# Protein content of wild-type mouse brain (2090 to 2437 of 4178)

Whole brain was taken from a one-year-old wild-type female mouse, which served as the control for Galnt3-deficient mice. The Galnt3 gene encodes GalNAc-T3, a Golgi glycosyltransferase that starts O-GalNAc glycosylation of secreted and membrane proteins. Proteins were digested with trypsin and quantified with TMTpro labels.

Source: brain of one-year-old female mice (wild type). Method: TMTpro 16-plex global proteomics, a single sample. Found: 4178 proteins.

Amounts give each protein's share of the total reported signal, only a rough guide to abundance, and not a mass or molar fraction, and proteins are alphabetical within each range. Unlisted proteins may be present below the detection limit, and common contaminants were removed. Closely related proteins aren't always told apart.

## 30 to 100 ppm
Symbol,Description
Abcb1a,ATP-dependent translocase ABCB1
Abcf1,ATP-binding cassette sub-family F member 1
Abcf2,ATP-binding cassette sub-family F member 2
Abhd11,sn-1-specific diacylglycerol lipase ABHD11
Abracl,Costars family protein ABRACL
Acan,Aggrecan core protein
Acap2,"Arf-GAP with coiled-coil, ANK repeat and PH domain-containing protein 2"
Acbd5,Acyl-CoA-binding domain-containing protein 5
Acot11,Acyl-coenzyme A thioesterase 11
Acss2,"Acetyl-coenzyme A synthetase, cytoplasmic"
Actr10,Actin-related protein 10
Adap2,Arf-GAP with dual PH domain-containing protein 2
Adhfe1,"Hydroxyacid-oxoacid transhydrogenase, mitochondrial"
Adprh,ADP-ribosylhydrolase ARH1
Adprs,ADP-ribosylhydrolase ARH3
Afg1l,AFG1-like ATPase
Akap9,A-kinase anchor protein 9
Anks1b,Ankyrin repeat and sterile alpha motif domain-containing protein 1B
Aoc3,Amine oxidase [copper-containing] 3
Apip,Methylthioribulose-1-phosphate dehydratase
App,Amyloid-beta precursor protein
Arap1,"Arf-GAP with Rho-GAP domain, ANK repeat and PH domain-containing protein 1"
Arl2,ADP-ribosylation factor-like protein 2
Arl6ip5,PRA1 family protein 3
Asap2,"Arf-GAP with SH3 domain, ANK repeat and PH domain-containing protein 2"
Atp6ap1,V-type proton ATPase subunit S1
Atp6v1g1,V-type proton ATPase subunit G 1
Atxn2,Ataxin-2
Bcat2,"Branched-chain-amino-acid aminotransferase, mitochondrial"
Bckdhb,"2-oxoisovalerate dehydrogenase subunit beta, mitochondrial"
Bclaf1,Bcl-2-associated transcription factor 1
Birc6,Dual E2 ubiquitin-conjugating enzyme/E3 ubiquitin-protein ligase BIRC6
Btf3l4,Transcription factor BTF3 homolog 4
C1qb,Complement C1q subcomponent subunit B
C5,Complement C5
Cab39l,Calcium-binding protein 39-like
Cacnb1,Voltage-dependent L-type calcium channel subunit beta-1
Cacnb4,Voltage-dependent L-type calcium channel subunit beta-4
Cadps2,Calcium-dependent secretion activator 2
Camsap2,Calmodulin-regulated spectrin-associated protein 2
Cand2,Cullin-associated NEDD8-dissociated protein 2
Casp3,Caspase-3
Cbr4,3-oxoacyl-[acyl-carrier-protein] reductase
Cbs,Cystathionine beta-synthase
Cbx5,Chromobox protein homolog 5
Cd34,Hematopoietic progenitor cell antigen CD34
Cdc5l,Cell division cycle 5-like protein
Cdh5,Cadherin-5
Cfb,Complement factor B
Cgn,Cingulin
Chchd4,Mitochondrial intermembrane space import and assembly protein 40
Chd4,Chromodomain-helicase-DNA-binding protein 4
Chga,Chromogranin-A
Clint1,Clathrin interactor 1
Cluh,Clustered mitochondria protein homolog
Col4a1,Collagen alpha-1(IV) chain
Col6a6,Collagen alpha-6(VI) chain
Coq3,"Ubiquinone biosynthesis O-methyltransferase, mitochondrial"
Coq6,"Ubiquinone biosynthesis monooxygenase COQ6, mitochondrial"
Coq7,"NADPH-dependent 3-demethoxyubiquinone 3-hydroxylase, mitochondrial"
Cpne3,Copine-3
Cpsf7,Cleavage and polyadenylation specificity factor subunit 7
Creld1,Protein disulfide isomerase Creld1
Creld2,Protein disulfide isomerase Creld2
Cryzl1,Quinone oxidoreductase-like protein 1
Ctnna3,Catenin alpha-3
Ctps1,CTP synthase 1
Ctsa,Lysosomal protective protein
Cyp51a1,Lanosterol 14-alpha demethylase
Cyth1,Cytohesin-1
Dcaf7,DDB1- and CUL4-associated factor 7
Dclk2,Serine/threonine-protein kinase DCLK2
Dcun1d1,DCN1-like protein 1
Dcxr,L-xylulose reductase
Ddx39a,ATP-dependent RNA helicase DDX39A
Ddx42,ATP-dependent RNA helicase DDX42
Ddx46,Probable ATP-dependent RNA helicase DDX46
Dgke,Diacylglycerol kinase epsilon
Dip2b,Disco-interacting protein 2 homolog B
Dlgap4,Disks large-associated protein 4
Dnaja4,DnaJ homolog subfamily A member 4
Dnajb2,DnaJ homolog subfamily B member 2
Dock7,Dedicator of cytokinesis protein 7
Drg1,Developmentally-regulated GTP-binding protein 1
Echdc3,"Enoyl-CoA hydratase domain-containing protein 3, mitochondrial"
Ehbp1,EH domain-binding protein 1
Eif1,Eukaryotic translation initiation factor 1
Eif3k,Eukaryotic translation initiation factor 3 subunit K
Eif3m,Eukaryotic translation initiation factor 3 subunit M
Elmo1,Engulfment and cell motility protein 1
Emc8,ER membrane protein complex subunit 8
Emd,Emerin
Emilin1,EMILIN-1
Eml1,Echinoderm microtubule-associated protein-like 1
Eml2,Echinoderm microtubule-associated protein-like 2
Epn2,Epsin-2
Eps8l2,Epidermal growth factor receptor kinase substrate 8-like protein 2
Erh,Enhancer of rudimentary homolog
Ero1a,ERO1-like protein alpha
Exoc2,Exocyst complex component 2
Exoc3,Exocyst complex component 3
Exoc7,Exocyst complex component 7
F13a1,Coagulation factor XIII A chain
Fam91a1,Protein FAM91A1
Fam98a,Protein FAM98A
Fbl,rRNA 2'-O-methyltransferase fibrillarin
Fbp2,"Fructose-1,6-bisphosphatase isozyme 2"
Fkbp8,Peptidyl-prolyl cis-trans isomerase FKBP8
Fmnl1,Formin-like protein 1
Fmnl2,Formin-like protein 2
Fnbp1,Formin-binding protein 1
Fnta,Protein farnesyltransferase/geranylgeranyltransferase type-1 subunit alpha
Frrs1l,DOMON domain-containing protein FRRS1L
Fsd1l,FSD1-like protein
Fto,Alpha-ketoglutarate-dependent dioxygenase FTO
Fuom,Fucose mutarotase
Gabbr1,Gamma-aminobutyric acid type B receptor subunit 1
Gapvd1,GTPase-activating protein and VPS9 domain-containing protein 1
Gcat,"2-amino-3-ketobutyrate coenzyme A ligase, mitochondrial"
Gcsh,"Glycine cleavage system H protein, mitochondrial"
Gjb6,Gap junction beta-6 protein
Gmppb,Mannose-1-phosphate guanylyltransferase catalytic subunit beta
Gnai3,Guanine nucleotide-binding protein G(i) subunit alpha-3
Gnal,Guanine nucleotide-binding protein G(olf) subunit alpha
Gnb5,Guanine nucleotide-binding protein subunit beta-5
Gng5,Guanine nucleotide-binding protein G(I)/G(S)/G(O) subunit gamma-5
Gns,N-acetylglucosamine-6-sulfatase
Gripap1,GRIP1-associated protein 1
Grm2,Metabotropic glutamate receptor 2
Gyg1,Glycogenin-1
Hdac1,Histone deacetylase 1
Hdhd3,Haloacid dehalogenase-like hydrolase domain-containing protein 3
Hectd3,E3 ubiquitin-protein ligase HECTD3
Hhatl,Protein-cysteine N-palmitoyltransferase HHAT-like protein
Hm13,Signal peptide peptidase
Hmbs,Porphobilinogen deaminase
Hmgcs1,"Hydroxymethylglutaryl-CoA synthase, cytoplasmic"
Hsd17b13,17-beta-hydroxysteroid dehydrogenase 13
Hspa12b,Heat shock 70 kDa protein 12B
Ilkap,Integrin-linked kinase-associated serine/threonine phosphatase 2C
Ipo4,Importin-4
Irgm1,Immunity-related GTPase family M protein 1
Isyna1,Inositol-3-phosphate synthase 1
Itih3,Inter-alpha-trypsin inhibitor heavy chain H3
Jam3,Junctional adhesion molecule C
Kank2,KN motif and ankyrin repeat domain-containing protein 2
Klkb1,Plasma kallikrein
Kynu,Kynureninase
Lama3,Laminin subunit alpha-3
Lamp2,Lysosome-associated membrane glycoprotein 2
Larp1,La-related protein 1
Lgals3,Galectin-3
Limch1,LIM and calponin homology domains-containing protein 1
Limd2,LIM domain-containing protein 2
Lims1,LIM and senescent cell antigen-like-containing domain protein 1
Lman2,Vesicular integral-membrane protein VIP36
Lmcd1,LIM and cysteine-rich domains protein 1
Lnpep,Leucyl-cystinyl aminopeptidase
Lnpk,Endoplasmic reticulum junction formation protein lunapark
Lrrc8a,Volume-regulated anion channel subunit LRRC8A
Lzic,Protein LZIC
Macroh2a2,Core histone macro-H2A.2
Magohb,Protein mago nashi homolog 2
Maip1,"m-AAA protease-interacting protein 1, mitochondrial"
Map7,Ensconsin
Mcts1,Malignant T-cell-amplified sequence 1
Mecp2,Methyl-CpG-binding protein 2
Mical3,[F-actin]-monooxygenase MICAL3
Mlycd,"Malonyl-CoA decarboxylase, mitochondrial"
Mmab,Corrinoid adenosyltransferase MMAB
Mob1b,MOB kinase activator 1B
Mpp3,MAGUK p55 subfamily member 3
Mrpl37,Large ribosomal subunit protein mL37
Mta2,Metastasis-associated protein MTA2
Mtatp8,ATP synthase F(0) complex subunit 8
Mtch1,Mitochondrial carrier homolog 1
Mtnd5,NADH-ubiquinone oxidoreductase chain 5
Mxra7,Matrix-remodeling-associated protein 7
Myoz3,Myozenin-3
Naa15,"N-alpha-acetyltransferase 15, NatA auxiliary subunit"
Naaa,N-acylethanolamine-hydrolyzing acid amidase
Naga,Alpha-N-acetylgalactosaminidase
Nanp,N-acylneuraminate-9-phosphatase
Ncbp2,Nuclear cap-binding protein subunit 2
Nck1,SH2/SH3 adapter protein Nck1
Ncstn,Nicastrin
Ndel1,Nuclear distribution protein nudE-like 1
Ndufaf3,NADH dehydrogenase [ubiquinone] 1 alpha subcomplex assembly factor 3
Niban1,Protein Niban 1
Niban2,Protein Niban 2
Nlrx1,NLR family member X1
Nmral1,NmrA-like family domain-containing protein 1
Nolc1,Nucleolar and coiled-body phosphoprotein 1
Nop56,Nucleolar protein 56
Npc2,NPC intracellular cholesterol transporter 2
Nqo2,Ribosyldihydronicotinamide dehydrogenase [quinone]
Nrbp1,Nuclear receptor-binding protein
Nsdhl,"Sterol-4-alpha-carboxylate 3-dehydrogenase, decarboxylating"
Ntrk2,BDNF/NT-3 growth factors receptor
Nucks1,Nuclear ubiquitous casein and cyclin-dependent kinase substrate 1
Numb,Protein numb homolog
Nup155,Nuclear pore complex protein Nup155
Nup62,Nuclear pore glycoprotein p62
Osbpl6,Oxysterol-binding protein-related protein 6
P01644,Ig kappa chain V-V region HP R16.7
Pabpn1,Polyadenylate-binding protein 2
Pacsin3,Protein kinase C and casein kinase II substrate protein 3
Pafah1b3,Platelet-activating factor acetylhydrolase IB subunit alpha1
Parp1,Poly [ADP-ribose] polymerase 1
Pbld1,Phenazine biosynthesis-like domain-containing protein 1
Pdlim2,PDZ and LIM domain protein 2
Pdlim3,PDZ and LIM domain protein 3
Pdp1,"[Pyruvate dehydrogenase [acetyl-transferring]]-phosphatase 1, mitochondrial"
Pdpr,"Pyruvate dehydrogenase phosphatase regulatory subunit, mitochondrial"
Pds5b,Sister chromatid cohesion protein PDS5 homolog B
Pef1,Peflin
Pgam5,"Serine/threonine-protein phosphatase PGAM5, mitochondrial"
Phka1,"Phosphorylase b kinase regulatory subunit alpha, skeletal muscle isoform"
Phkb,Phosphorylase b kinase regulatory subunit beta
Phyh,"Phytanoyl-CoA dioxygenase, peroxisomal"
Pik3r4,Phosphoinositide 3-kinase regulatory subunit 4
Pir,Pirin
Pithd1,PITH domain-containing protein 1
Pitpnm2,Membrane-associated phosphatidylinositol transfer protein 2
Pkn1,Serine/threonine-protein kinase N1
Plcl1,Inactive phospholipase C-like protein 1
Plekho2,Pleckstrin homology domain-containing family O member 2
Plin1,Perilipin-1
Plvap,Plasmalemma vesicle-associated protein
Pmpcb,Mitochondrial-processing peptidase subunit beta
Pnpt1,"Polyribonucleotide nucleotidyltransferase 1, mitochondrial"
Podxl,Podocalyxin
Poldip2,Polymerase delta-interacting protein 2
Pon3,Serum paraoxonase/lactonase 3
Ppm1e,Protein phosphatase 1E
Ppp1r1a,Protein phosphatase 1 regulatory subunit 1A
Ppp1r2,Protein phosphatase inhibitor 2
Preb,Guanine nucleotide-exchange factor SEC12
Prkab2,5'-AMP-activated protein kinase subunit beta-2
Prkacb,cAMP-dependent protein kinase catalytic subunit beta
Prmt5,Protein arginine N-methyltransferase 5
Prpf40a,Pre-mRNA-processing factor 40 homolog A
Prrc1,Protein PRRC1
Prune1,Exopolyphosphatase PRUNE1
Psmd9,26S proteasome non-ATPase regulatory subunit 9
Psme2,Proteasome activator complex subunit 2
Ptbp3,Polypyrimidine tract-binding protein 3
Pten,"Phosphatidylinositol 3,4,5-trisphosphate 3-phosphatase and dual-specificity protein phosphatase PTEN"
Ptpra,Receptor-type tyrosine-protein phosphatase alpha
Ptprd,Receptor-type tyrosine-protein phosphatase delta
Ptrh2,"Peptidyl-tRNA hydrolase 2, mitochondrial"
Pts,6-pyruvoyl tetrahydrobiopterin synthase
Pycard,Apoptosis-associated speck-like protein containing a CARD
Q91WE4,UPF0729 protein C18orf32 homolog
Rab3ip,Rab-3A-interacting protein
Rab4b,Ras-related protein Rab-4B
Rabep1,Rab GTPase-binding effector protein 1
Rap1gap2,Rap1 GTPase-activating protein 2
Rasa3,Ras GTPase-activating protein 3
Rbp1,Retinol-binding protein 1
Rdh14,Retinol dehydrogenase 14
Rhot2,Mitochondrial Rho GTPase 2
Rpa1,Replication protein A 70 kDa DNA-binding subunit
Rpl13,Large ribosomal subunit protein eL13
Rpl22,Large ribosomal subunit protein eL22
Rpl24,Large ribosomal subunit protein eL24
Rpl28,Large ribosomal subunit protein eL28
Rpl32,Large ribosomal subunit protein eL32
Rpl34,Large ribosomal subunit protein eL34
Rpl36a,Large ribosomal subunit protein eL42
Rpl8,Large ribosomal subunit protein uL2
Rps6ka1,Ribosomal protein S6 kinase alpha-1
Rragc,Ras-related GTP-binding protein C
Scrib,Protein scribble homolog
Sec13,Protein SEC13 homolog
Sec23ip,SEC23-interacting protein
Selenof,Selenoprotein F
Sf3a3,Splicing factor 3A subunit 3
Sh3bgrl2,SH3 domain-binding glutamic acid-rich-like protein 2
Shank2,SH3 and multiple ankyrin repeat domains protein 2
Sirt5,"NAD-dependent protein deacylase sirtuin-5, mitochondrial"
Skt,Sickle tail protein
Slc14a1,Urea transporter 1
Slc25a23,Mitochondrial adenyl nucleotide antiporter SLC25A23
Slc2a13,Proton myo-inositol cotransporter
Slc30a1,Proton-coupled zinc antiporter SLC30A1
Slc5a3,Sodium/myo-inositol cotransporter
Slirp,"SRA stem-loop-interacting RNA-binding protein, mitochondrial"
Snap29,Synaptosomal-associated protein 29
Snrpg,Small nuclear ribonucleoprotein G
Snu13,NHP2-like protein 1
Snx18,Sorting nexin-18
Snx9,Sorting nexin-9
Son,Protein SON
Sparc,SPARC
Src,Proto-oncogene tyrosine-protein kinase Src
Srp68,Signal recognition particle subunit SRP68
Srsf2,Serine/arginine-rich splicing factor 2
Srsf5,Serine/arginine-rich splicing factor 5
Ssr4,Translocon-associated protein subunit delta
Stard10,START domain-containing protein 10
Stat1,Signal transducer and activator of transcription 1
Stat3,Signal transducer and activator of transcription 3
Stim2,Stromal interaction molecule 2
Stk4,Serine/threonine-protein kinase 4
Stom,Stomatin
Strn4,Striatin-4
Stx16,Syntaxin-16
Syap1,Synapse-associated protein 1
Synj2bp,Synaptojanin-2-binding protein
Synpo2,Synaptopodin-2
Syt12,Synaptotagmin-12
Syt7,Synaptotagmin-7
Taok1,Serine/threonine-protein kinase TAO1
Tars3,"Threonine--tRNA ligase 2, cytoplasmic"
Tbc1d10b,TBC1 domain family member 10B
Tbca,Tubulin-specific chaperone A
Tgfbi,Transforming growth factor-beta-induced protein ig-h3
Tgoln1,Trans-Golgi network integral membrane protein 1
Thnsl1,Threonine synthase-like 1
Tmem109,Voltage-gated monoatomic cation channel TMEM109
Tmx3,Protein disulfide-isomerase TMX3
Tpp1,Tripeptidyl-peptidase 1
Trappc10,Trafficking protein particle complex subunit 10
Trappc2l,Trafficking protein particle complex subunit 2-like protein
Trappc3,Trafficking protein particle complex subunit 3
Trio,Triple functional domain protein
Tsg101,Tumor susceptibility gene 101 protein
Txn2,"Thioredoxin, mitochondrial"
U2af1,Splicing factor U2AF 35 kDa subunit
Ubac1,Ubiquitin-associated domain-containing protein 1
Ube2i,SUMO-conjugating enzyme UBC9
Ubl4a,Ubiquitin-like protein 4A
Ublcp1,Ubiquitin-like domain-containing CTD phosphatase 1
Ubqln1,Ubiquilin-1
Ubtf,Nucleolar transcription factor 1
Ubxn1,UBX domain-containing protein 1
Ufd1,Ubiquitin recognition factor in ER-associated degradation protein 1
Usp19,Ubiquitin carboxyl-terminal hydrolase 19
Vcam1,Vascular cell adhesion protein 1
Vps36,Vacuolar protein-sorting-associated protein 36
Vwa1,von Willebrand factor A domain-containing protein 1
Washc4,WASH complex subunit 4
Wdr13,WD repeat-containing protein 13
Wdr5,WD repeat-containing protein 5
Xrn2,5'-3' exoribonuclease 2
Zranb2,Zinc finger Ran-binding domain-containing protein 2
Zwint,Outer kinetochore KNL1 complex subunit ZWINT